## MRPL4 Large ribosomal subunit protein uL29m in Saccharomyces cerevisiae

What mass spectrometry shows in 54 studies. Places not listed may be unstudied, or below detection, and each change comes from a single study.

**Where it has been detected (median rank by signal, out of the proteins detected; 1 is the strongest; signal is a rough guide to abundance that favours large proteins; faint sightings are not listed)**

- colonies  #1200 of 2500 (1 study)
- cultured cells  #1600 of 3800 (39 studies, middle half 1300 to 2200)
- meiotic cells  #1400 of 2600 (1 study)

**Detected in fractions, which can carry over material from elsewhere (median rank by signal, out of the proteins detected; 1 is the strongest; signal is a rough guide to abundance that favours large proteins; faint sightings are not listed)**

- cultured cells, mitochondria  #290 of 2700 (6 studies, 150 to 670)
- cultured cells, nucleus  #480 of 3400 (2 studies, 470 to 480)
- cultured cells, 3,000 g pellet  #660 of 3900 (1 study)
- cultured cells, 1,000 g pellet  #730 of 3900 (1 study)

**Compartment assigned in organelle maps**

- mitochondrion  yeast cells

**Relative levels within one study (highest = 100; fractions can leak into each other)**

- fractions of cultured cells: 3,000 g pellet 100, 1,000 g pellet 75, 6,000 g pellet 27

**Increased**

- Saccharomyces cerevisiae cells; ethanol vs glucose as carbon source, wild type: 2.1x (n=4)
- whole cells of Saccharomyces cerevisiae strain BY4741; oleate vs glucose as carbon source: 1.6x (n=4)

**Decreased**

- Saccharomyces cerevisiae cells grown in synthetic complete glucose medium; ups1Δ vs wild type: 1.5x (n=4)
- Saccharomyces cerevisiae cells; 2 h recovery vs YPE growth, wild type: 1.6x (n=3)

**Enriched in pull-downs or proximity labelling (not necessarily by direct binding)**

- anti-HA pull-downs from Saccharomyces cerevisiae cell lysates; HA-PUB1 WT pull-down vs background control pull-down: 72x (n=5)
- anti-HA pull-downs from Saccharomyces cerevisiae cell lysates; HA-PUB1 mutant N pull-down vs background control pull-down: 16x (n=5)
- TAP pull-downs from Saccharomyces cerevisiae BY4741 cells grown in YPD; Prp43-TAP pull-down vs untagged control pull-down: quantified only in Prp43-TAP (n=4)
- anti-FLAG pull-downs from Saccharomyces cerevisiae cells; FLAG-tagged Jlp2 pull-down vs HA-tagged Jlp2 control: 13x (n=4)
- anti-FLAG pull-downs from lysed mitochondria of Saccharomyces cerevisiae; Phb2-FLAG pull-down vs untagged wild-type control, LDS elution: 3.3x (n=3)

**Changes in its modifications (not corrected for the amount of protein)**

- S287 phosphorylation (P36517): Saccharomyces cerevisiae cells grown in SD medium; heat shock vs exponential growth, both untreated: quantified only in exponential untreated (n=3)
- S287 phosphorylation (P36517): Saccharomyces cerevisiae wild-type cells grown in synthetic dextrose complete medium; nitrogen starvation vs exponential growth, wild type: 3.4x lower (n=6)